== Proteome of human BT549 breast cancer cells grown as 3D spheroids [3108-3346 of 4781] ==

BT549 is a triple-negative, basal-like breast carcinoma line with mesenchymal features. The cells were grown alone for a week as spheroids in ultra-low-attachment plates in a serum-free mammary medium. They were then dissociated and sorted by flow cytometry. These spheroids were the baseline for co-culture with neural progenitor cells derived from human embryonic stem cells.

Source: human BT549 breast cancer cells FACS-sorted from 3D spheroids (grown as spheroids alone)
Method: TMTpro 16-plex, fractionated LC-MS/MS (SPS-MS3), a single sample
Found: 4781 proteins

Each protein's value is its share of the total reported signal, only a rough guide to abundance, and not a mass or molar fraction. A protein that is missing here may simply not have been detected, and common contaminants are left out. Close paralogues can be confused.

3108. ERGIC1, Endoplasmic reticulum-Golgi intermediate compartment protein 1 [Q969X5]: 30 ppm
3109. GPT2, Alanine aminotransferase 2 [Q8TD30]: 30 ppm
3110. RBBP6, E3 ubiquitin-protein ligase RBBP6 [Q7Z6E9]: 30 ppm
3111. IQSEC1, IQ motif and SEC7 domain-containing protein 1 [Q6DN90]: 30 ppm
3112. PHYHD1, Phytanoyl-CoA dioxygenase domain-containing protein 1 [Q5SRE7]: 30 ppm
3113. UBR7, Putative E3 ubiquitin-protein ligase UBR7 [Q8N806]: 30 ppm
3114. MED18, Mediator of RNA polymerase II transcription subunit 18 [Q9BUE0]: 30 ppm
3115. TTK, Dual specificity protein kinase TTK [P33981]: 30 ppm
3116. PHF23, PHD finger protein 23 [Q9BUL5]: 30 ppm
3117. COL5A2, Collagen alpha-2(V) chain [P05997]: 30 ppm
3118. SF3B4, Splicing factor 3B subunit 4 [Q15427]: 30 ppm
3119. MRPS26, Small ribosomal subunit protein mS26 [Q9BYN8]: 30 ppm
3120. SLBP, Histone RNA hairpin-binding protein [Q14493]: 30 ppm
3121. ATP6V1F, V-type proton ATPase subunit F [Q16864]: 30 ppm
3122. INTS10, Integrator complex subunit 10 [Q9NVR2]: 30 ppm
3123. BCL7A, B-cell CLL/lymphoma 7 protein family member A [Q4VC05]: 30 ppm
3124. AIDA, Axin interactor, dorsalization-associated protein [Q96BJ3]: 30 ppm
3125. ANKRD17, Ankyrin repeat domain-containing protein 17 [O75179]: 30 ppm
3126. GTF2A1, Transcription initiation factor IIA subunit 1 [P52655]: 30 ppm
3127. SPAG5, Sperm-associated antigen 5 [Q96R06]: 30 ppm
3128. IPO8, Importin-8 [O15397]: 30 ppm
3129. IDUA, Alpha-L-iduronidase [P35475]: 30 ppm
3130. GNAQ, Guanine nucleotide-binding protein G(q) subunit alpha [P50148]: 30 ppm
3131. DPH1, 2-(3-amino-3-carboxypropyl)histidine synthase subunit 1 [Q9BZG8]: 30 ppm
3132. RUFY2, RUN and FYVE domain-containing protein 2 [Q8WXA3]: 30 ppm
3133. DDHD1, Phospholipase DDHD1 [Q8NEL9]: 30 ppm
3134. TRAF2, TNF receptor-associated factor 2 [Q12933]: 30 ppm
3135. CORO7, Coronin-7 [P57737]: 30 ppm
3136. MYL6B, Myosin light chain 6B [P14649]: 30 ppm
3137. ZHX2, Zinc fingers and homeoboxes protein 2 [Q9Y6X8]: 30 ppm
3138. ESYT2, Extended synaptotagmin-2 [A0FGR8]: 30 ppm
3139. KCTD10, BTB/POZ domain-containing adapter for CUL3-mediated RhoA degradation protein 3 [Q9H3F6]: 29 ppm
3140. CCM2, Cerebral cavernous malformations 2 protein [Q9BSQ5]: 29 ppm
3141. HAUS4, HAUS augmin-like complex subunit 4 [Q9H6D7]: 29 ppm
3142. SNX15, Sorting nexin-15 [Q9NRS6]: 29 ppm
3143. RAB22A, Ras-related protein Rab-22A [Q9UL26]: 29 ppm
3144. TJP3, Tight junction protein ZO-3 [O95049]: 29 ppm
3145. HELZ, Probable helicase with zinc finger domain [P42694]: 29 ppm
3146. BRMS1L, Breast cancer metastasis-suppressor 1-like protein [Q5PSV4]: 29 ppm
3147. TOM1L1, TOM1-like protein 1 [O75674]: 29 ppm
3148. CPQ, Carboxypeptidase Q [Q9Y646]: 29 ppm
3149. REL, Proto-oncogene c-Rel [Q04864]: 29 ppm
3150. MRPS2, Small ribosomal subunit protein uS2m [Q9Y399]: 29 ppm
3151. NMNAT1, Nicotinamide/nicotinic acid mononucleotide adenylyltransferase 1 [Q9HAN9]: 29 ppm
3152. TRIP6, Thyroid receptor-interacting protein 6 [Q15654]: 29 ppm
3153. POLR3C, DNA-directed RNA polymerase III subunit RPC3 [Q9BUI4]: 29 ppm
3154. NECTIN2, Nectin-2 [Q92692]: 29 ppm
3155. SPIN1, Spindlin-1 [Q9Y657]: 29 ppm
3156. GTSE1, G2 and S phase-expressed protein 1 [Q9NYZ3]: 29 ppm
3157. GOLGA7, Golgin subfamily A member 7 [Q7Z5G4]: 29 ppm
3158. ARGLU1, Arginine and glutamate-rich protein 1 [Q9NWB6]: 29 ppm
3159. PTGR3, Prostaglandin reductase 3 [Q8N4Q0]: 29 ppm
3160. REPS2, RalBP1-associated Eps domain-containing protein 2 [Q8NFH8]: 29 ppm
3161. RAB11FIP1, Rab11 family-interacting protein 1 [Q6WKZ4]: 29 ppm
3162. CCNH, Cyclin-H [P51946]: 29 ppm
3163. PRMT6, Protein arginine N-methyltransferase 6 [Q96LA8]: 29 ppm
3164. PIK3C2A, Phosphatidylinositol 4-phosphate 3-kinase C2 domain-containing subunit alpha [O00443]: 29 ppm
3165. SERPINB8, Serpin B8 [P50452]: 29 ppm
3166. EMD, Emerin [P50402]: 29 ppm
3167. TM9SF3, Transmembrane 9 superfamily member 3 [Q9HD45]: 29 ppm
3168. MARCKSL1, MARCKS-related protein [P49006]: 29 ppm
3169. SMAP1, Stromal membrane-associated protein 1 [Q8IYB5]: 29 ppm
3170. ERICH1, Glutamate-rich protein 1 [Q86X53]: 29 ppm
3171. FANCI, Fanconi anemia group I protein [Q9NVI1]: 29 ppm
3172. UQCRB, Cytochrome b-c1 complex subunit 7 [P14927]: 29 ppm
3173. UTP3, Something about silencing protein 10 [Q9NQZ2]: 28 ppm
3174. POP4, Ribonuclease P protein subunit p29 [O95707]: 28 ppm
3175. ACY1, Aminoacylase-1 [Q03154]: 28 ppm
3176. NACA4P, Putative nascent polypeptide-associated complex subunit alpha-like protein [Q9BZK3]: 28 ppm
3177. KIRREL1, Kin of IRRE-like protein 1 [Q96J84]: 28 ppm
3178. KHDRBS3, KH domain-containing, RNA-binding, signal transduction-associated protein 3 [O75525]: 28 ppm
3179. HIKESHI, Protein Hikeshi [Q53FT3]: 28 ppm
3180. KIAA1143, Uncharacterized protein KIAA1143 [Q96AT1]: 28 ppm
3181. MIEF1, Mitochondrial ribosome and complex I assembly factor AltMIEF1 [L0R8F8]: 28 ppm
3182. IBA57, Iron-sulfur cluster assembly factor IBA57, mitochondrial [Q5T440]: 28 ppm
3183. PPP4R1, Serine/threonine-protein phosphatase 4 regulatory subunit 1 [Q8TF05]: 28 ppm
3184. POLA1, DNA polymerase alpha catalytic subunit [P09884]: 28 ppm
3185. RNF169, E3 ubiquitin-protein ligase RNF169 [Q8NCN4]: 28 ppm
3186. STK26, Serine/threonine-protein kinase 26 [Q9P289]: 28 ppm
3187. MRPL46, Large ribosomal subunit protein mL46 [Q9H2W6]: 28 ppm
3188. TCF25, Ribosome quality control complex subunit TCF25 [Q9BQ70]: 28 ppm
3189. DCAF8, DDB1- and CUL4-associated factor 8 [Q5TAQ9]: 28 ppm
3190. GPATCH1, G patch domain-containing protein 1 [Q9BRR8]: 28 ppm
3191. SHKBP1, SH3KBP1-binding protein 1 [Q8TBC3]: 28 ppm
3192. CHTOP, Chromatin target of PRMT1 protein [Q9Y3Y2]: 28 ppm
3193. BSG, Basigin [P35613]: 28 ppm
3194. MIPEP, Mitochondrial intermediate peptidase [Q99797]: 28 ppm
3195. RP2, Protein XRP2 [O75695]: 28 ppm
3196. HID1, Protein HID1 [Q8IV36]: 28 ppm
3197. WWC3, Protein WWC3 [Q9ULE0]: 28 ppm
3198. CDK9, Cyclin-dependent kinase 9 [P50750]: 28 ppm
3199. AP4S1, AP-4 complex subunit sigma-1 [Q9Y587]: 28 ppm
3200. ARID4B, AT-rich interactive domain-containing protein 4B [Q4LE39]: 28 ppm
3201. GINS4, DNA replication complex GINS protein SLD5 [Q9BRT9]: 28 ppm
3202. C5orf22, UPF0489 protein C5orf22 [Q49AR2]: 28 ppm
3203. SYNGR2, Synaptogyrin-2 [O43760]: 28 ppm
3204. FAM120B, Constitutive coactivator of peroxisome proliferator-activated receptor gamma [Q96EK7]: 28 ppm
3205. ANAPC5, Anaphase-promoting complex subunit 5 [Q9UJX4]: 28 ppm
3206. MBD2, Methyl-CpG-binding domain protein 2 [Q9UBB5]: 28 ppm
3207. BUD23, 18S rRNA (guanine-N(7))-methyltransferase [O43709]: 28 ppm
3208. GSE1, Genetic suppressor element 1 [Q14687]: 28 ppm
3209. PDK3, [Pyruvate dehydrogenase (acetyl-transferring)] kinase isozyme 3, mitochondrial [Q15120]: 28 ppm
3210. NUDT19, Acyl-coenzyme A diphosphatase NUDT19 [A8MXV4]: 28 ppm
3211. MRPL54, Large ribosomal subunit protein mL54 [Q6P161]: 28 ppm
3212. PRUNE2, Protein prune homolog 2 [Q8WUY3]: 28 ppm
3213. PEA15, Astrocytic phosphoprotein PEA-15 [Q15121]: 28 ppm
3214. BAG1, BAG family molecular chaperone regulator 1 [Q99933]: 28 ppm
3215. GRB10, Growth factor receptor-bound protein 10 [Q13322]: 27 ppm
3216. EPB41L5, Band 4.1-like protein 5 [Q9HCM4]: 27 ppm
3217. ZC3HC1, Zinc finger C3HC-type protein 1 [Q86WB0]: 27 ppm
3218. TRAPPC9, Trafficking protein particle complex subunit 9 [Q96Q05]: 27 ppm
3219. TUBGCP3, Gamma-tubulin complex component 3 [Q96CW5]: 27 ppm
3220. CDKN2AIP, CDKN2A-interacting protein [Q9NXV6]: 27 ppm
3221. CLMN, Calmin [Q96JQ2]: 27 ppm
3222. PXK, PX domain-containing protein kinase-like protein [Q7Z7A4]: 27 ppm
3223. AKT2, RAC-beta serine/threonine-protein kinase [P31751]: 27 ppm
3224. LUC7L, Putative RNA-binding protein Luc7-like 1 [Q9NQ29]: 27 ppm
3225. MRPS18A, Large ribosomal subunit protein mL66 [Q9NVS2]: 27 ppm
3226. SDF2L1, Stromal cell-derived factor 2-like protein 1 [Q9HCN8]: 27 ppm
3227. DHRS4, Dehydrogenase/reductase SDR family member 4 [Q9BTZ2]: 27 ppm
3228. MAN1A2, Mannosyl-oligosaccharide 1,2-alpha-mannosidase IB [O60476]: 27 ppm
3229. STEEP1, STING ER exit protein [Q9H5V9]: 27 ppm
3230. MAP3K10, Mitogen-activated protein kinase kinase kinase 10 [Q02779]: 27 ppm
3231. NOL8, Nucleolar protein 8 [Q76FK4]: 27 ppm
3232. NUP58, Nucleoporin p58/p45 [Q9BVL2]: 27 ppm
3233. RPL7L1, Ribosomal protein uL30-like [Q6DKI1]: 27 ppm
3234. UBL5, Ubiquitin-like protein 5 [Q9BZL1]: 27 ppm
3235. PUDP, Pseudouridine-5'-phosphatase [Q08623]: 27 ppm
3236. EXOSC8, Exosome complex component RRP43 [Q96B26]: 27 ppm
3237. DEF6, Differentially expressed in FDCP 6 homolog [Q9H4E7]: 27 ppm
3238. WDR70, WD repeat-containing protein 70 [Q9NW82]: 27 ppm
3239. SUMO1, Small ubiquitin-related modifier 1 [P63165]: 27 ppm
3240. AFAP1, Actin filament-associated protein 1 [Q8N556]: 27 ppm
3241. TTC9C, Tetratricopeptide repeat protein 9C [Q8N5M4]: 27 ppm
3242. WIPF2, WAS/WASL-interacting protein family member 2 [Q8TF74]: 27 ppm
3243. ACP2, Lysosomal acid phosphatase [P11117]: 27 ppm
3244. NFIC, Nuclear factor 1 C-type [P08651]: 27 ppm
3245. WAPL, Wings apart-like protein homolog [Q7Z5K2]: 27 ppm
3246. GNPTG, N-acetylglucosamine-1-phosphotransferase subunit gamma [Q9UJJ9]: 26 ppm
3247. RTF2, Replication termination factor 2 [Q9BY42]: 26 ppm
3248. SGK3, Serine/threonine-protein kinase Sgk3 [Q96BR1]: 26 ppm
3249. PALS2, Protein PALS2 [Q9NZW5]: 26 ppm
3250. ARRB1, Beta-arrestin-1 [P49407]: 26 ppm
3251. BPGM, Bisphosphoglycerate mutase [P07738]: 26 ppm
3252. NUDCD2, NudC domain-containing protein 2 [Q8WVJ2]: 26 ppm
3253. DNAJC10, DnaJ homolog subfamily C member 10 [Q8IXB1]: 26 ppm
3254. FKBP14, Peptidyl-prolyl cis-trans isomerase FKBP14 [Q9NWM8]: 26 ppm
3255. CCDC174, Coiled-coil domain-containing protein 174 [Q6PII3]: 26 ppm
3256. ACTR6, Actin-related protein 6 [Q9GZN1]: 26 ppm
3257. GLUL, Glutamine synthetase [P15104]: 26 ppm
3258. RINT1, RAD50-interacting protein 1 [Q6NUQ1]: 26 ppm
3259. ASCC3, Activating signal cointegrator 1 complex subunit 3 [Q8N3C0]: 26 ppm
3260. VPS11, Vacuolar protein sorting-associated protein 11 homolog [Q9H270]: 26 ppm
3261. TRIM36, E3 ubiquitin-protein ligase TRIM36 [Q9NQ86]: 26 ppm
3262. EMC8, ER membrane protein complex subunit 8 [O43402]: 26 ppm
3263. LAMA5, Laminin subunit alpha-5 [O15230]: 26 ppm
3264. KIF21A, Kinesin-like protein KIF21A [Q7Z4S6]: 26 ppm
3265. SLC12A9, Solute carrier family 12 member 9 [Q9BXP2]: 26 ppm
3266. MSTO1, Protein misato homolog 1 [Q9BUK6]: 26 ppm
3267. RXRB, Retinoic acid receptor RXR-beta [P28702]: 26 ppm
3268. DHRS11, Dehydrogenase/reductase SDR family member 11 [Q6UWP2]: 26 ppm
3269. RABIF, Guanine nucleotide exchange factor MSS4 [P47224]: 26 ppm
3270. SUCLA2, Succinate--CoA ligase [ADP-forming] subunit beta, mitochondrial [Q9P2R7]: 26 ppm
3271. TCAF1, TRPM8 channel-associated factor 1 [Q9Y4C2]: 26 ppm
3272. ROBO1, Roundabout homolog 1 [Q9Y6N7]: 26 ppm
3273. TRAPPC6B, Trafficking protein particle complex subunit 6B [Q86SZ2]: 26 ppm
3274. TPRN, Taperin [Q4KMQ1]: 26 ppm
3275. WRAP53, Telomerase Cajal body protein 1 [Q9BUR4]: 26 ppm
3276. MRTFB, Myocardin-related transcription factor B [Q9ULH7]: 26 ppm
3277. GLMN, Glomulin [Q92990]: 26 ppm
3278. FABP3, Fatty acid-binding protein, heart [P05413]: 26 ppm
3279. SSR1, Translocon-associated protein subunit alpha [P43307]: 26 ppm
3280. ATG2A, Autophagy-related protein 2 homolog A [Q2TAZ0]: 26 ppm
3281. L1RE1, LINE-1 retrotransposable element ORF1 protein [Q9UN81]: 26 ppm
3282. RAB23, Ras-related protein Rab-23 [Q9ULC3]: 26 ppm
3283. OPLAH, 5-oxoprolinase [O14841]: 26 ppm
3284. PTGFRN, Prostaglandin F2 receptor negative regulator [Q9P2B2]: 26 ppm
3285. RNF213, E3 ubiquitin-protein ligase RNF213 [Q63HN8]: 25 ppm
3286. MRPL49, Large ribosomal subunit protein mL49 [Q13405]: 25 ppm
3287. SNF8, Vacuolar-sorting protein SNF8 [Q96H20]: 25 ppm
3288. UNG, Uracil-DNA glycosylase [P13051]: 25 ppm
3289. AAK1, AP2-associated protein kinase 1 [A0A096LP25]: 25 ppm
3290. GLYR1, Cytokine-like nuclear factor N-PAC [Q49A26]: 25 ppm
3291. PYCR3, Pyrroline-5-carboxylate reductase 3 [Q53H96]: 25 ppm
3292. TBC1D9, TBC1 domain family member 9 [Q6ZT07]: 25 ppm
3293. MYO1D, Unconventional myosin-Id [O94832]: 25 ppm
3294. KIAA1671, Uncharacterized protein KIAA1671 [Q9BY89]: 25 ppm
3295. ACTR10, Actin-related protein 10 [Q9NZ32]: 25 ppm
3296. OSBPL1A, Oxysterol-binding protein-related protein 1 [Q9BXW6]: 25 ppm
3297. PPP2R3A, Serine/threonine-protein phosphatase 2A regulatory subunit B'' subunit alpha [Q06190]: 25 ppm
3298. RRM2B, Ribonucleoside-diphosphate reductase subunit M2 B [Q7LG56]: 25 ppm
3299. SAPCD2, Suppressor APC domain-containing protein 2 [Q86UD0]: 25 ppm
3300. SUPT4H1, Transcription elongation factor SPT4 [P63272]: 25 ppm
3301. CNPY2, Protein canopy homolog 2 [Q9Y2B0]: 25 ppm
3302. CUL7, Cullin-7 [Q14999]: 25 ppm
3303. NAA30, N-alpha-acetyltransferase 30 [Q147X3]: 25 ppm
3304. STX4, Syntaxin-4 [Q12846]: 25 ppm
3305. FSD1, Fibronectin type III and SPRY domain-containing protein 1 [Q9BTV5]: 25 ppm
3306. ACAP2, Arf-GAP with coiled-coil, ANK repeat and PH domain-containing protein 2 [Q15057]: 25 ppm
3307. SEC14L2, SEC14-like protein 2 [O76054]: 25 ppm
3308. CCS, Copper chaperone for superoxide dismutase [O14618]: 25 ppm
3309. CUSTOS, Protein CUSTOS [Q96C57]: 25 ppm
3310. DLG5, Disks large homolog 5 [Q8TDM6]: 25 ppm
3311. BRD8, Bromodomain-containing protein 8 [Q9H0E9]: 25 ppm
3312. MYO18B, Unconventional myosin-XVIIIb [Q8IUG5]: 25 ppm
3313. POU2F1, POU domain, class 2, transcription factor 1 [P14859]: 25 ppm
3314. TFB2M, Dimethyladenosine transferase 2, mitochondrial [Q9H5Q4]: 25 ppm
3315. NUMB, Protein numb homolog [P49757]: 25 ppm
3316. BRAT1, Integrator complex assembly factor BRAT1 [Q6PJG6]: 25 ppm
3317. TMEM109, Voltage-gated monoatomic cation channel TMEM109 [Q9BVC6]: 25 ppm
3318. CETN3, Centrin-3 [O15182]: 25 ppm
3319. ACP6, Lysophosphatidic acid phosphatase type 6 [Q9NPH0]: 25 ppm
3320. RICTOR, Rapamycin-insensitive companion of mTOR [Q6R327]: 24 ppm
3321. UBE2T, Ubiquitin-conjugating enzyme E2 T [Q9NPD8]: 24 ppm
3322. PRMT3, Protein arginine N-methyltransferase 3 [O60678]: 24 ppm
3323. CHEK2, Serine/threonine-protein kinase Chk2 [O96017]: 24 ppm
3324. TDP1, Tyrosyl-DNA phosphodiesterase 1 [Q9NUW8]: 24 ppm
3325. FIS1, Mitochondrial fission 1 protein [Q9Y3D6]: 24 ppm
3326. DOCK9, Dedicator of cytokinesis protein 9 [Q9BZ29]: 24 ppm
3327. SMYD3, Histone-lysine N-methyltransferase SMYD3 [Q9H7B4]: 24 ppm
3328. UTP25, U3 small nucleolar RNA-associated protein 25 homolog [Q68CQ4]: 24 ppm
3329. PTPN6, Tyrosine-protein phosphatase non-receptor type 6 [P29350]: 24 ppm
3330. AURKA, Aurora kinase A [O14965]: 24 ppm
3331. RHOA, Transforming protein RhoA [P61586]: 24 ppm
3332. MLH1, DNA mismatch repair protein Mlh1 [P40692]: 24 ppm
3333. BRAP, BRCA1-associated protein [Q7Z569]: 24 ppm
3334. PHF5A, PHD finger-like domain-containing protein 5A [Q7RTV0]: 24 ppm
3335. LHPP, Phospholysine phosphohistidine inorganic pyrophosphate phosphatase [Q9H008]: 24 ppm
3336. FBXO4, F-box only protein 4 [Q9UKT5]: 24 ppm
3337. RPAP1, RNA polymerase II-associated protein 1 [Q9BWH6]: 24 ppm
3338. C11orf54, Ester hydrolase C11orf54 [Q9H0W9]: 24 ppm
3339. DTX3L, E3 ubiquitin-protein ligase DTX3L [Q8TDB6]: 24 ppm
3340. IQSEC2, IQ motif and SEC7 domain-containing protein 2 [Q5JU85]: 24 ppm
3341. CHID1, Chitinase domain-containing protein 1 [Q9BWS9]: 24 ppm
3342. SAAL1, Protein SAAL1 [Q96ER3]: 24 ppm
3343. ATM, Serine-protein kinase ATM [Q13315]: 24 ppm
3344. UCKL1, Uridine-cytidine kinase-like 1 [Q9NWZ5]: 24 ppm
3345. RSRC1, Serine/Arginine-related protein 53 [Q96IZ7]: 24 ppm
3346. MALT1, Mucosa-associated lymphoid tissue lymphoma translocation protein 1 [Q9UDY8]: 24 ppm